NDUFAF7, Protein arginine methyltransferase NDUFAF7, Chlorocebus sabaeus

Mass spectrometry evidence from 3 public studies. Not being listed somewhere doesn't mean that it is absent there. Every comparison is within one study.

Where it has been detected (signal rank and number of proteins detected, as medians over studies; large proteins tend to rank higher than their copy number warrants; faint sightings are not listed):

• Vero E6 cells — #2100 of 6100 (1 study)
• Vero E6 cells (Chlorocebus sabaeus with Severe acute respiratory syndrome coronavirus 2) — #2100 of 5300 (2 studies, 1800 to 2400)
• COS-7 cells — #2900 of 7900 (1 study)